tropomyosin alpha-1 chain isoform X5 (tpm1), Xenopus tropicalis

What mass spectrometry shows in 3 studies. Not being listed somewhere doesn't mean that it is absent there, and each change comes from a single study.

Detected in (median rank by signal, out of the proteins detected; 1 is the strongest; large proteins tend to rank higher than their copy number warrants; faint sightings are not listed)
  stratum corneum  no. 72 of 290 (1 study)
  embryo  no. 370 of 1900 (1 study)
  toe tip with claw  no. 720 of 2100 (1 study)
  toe tip  no. 1100 of 2300 (1 study)
  back skin  no. 1400 of 2100 (1 study)

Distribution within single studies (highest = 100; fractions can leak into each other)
  toe tip with claw 100, toe tip 43, back skin 21

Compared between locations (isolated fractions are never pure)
  clawed inner toe tips vs back skin [Xenopus tropicalis]: 4.7x higher (n=3)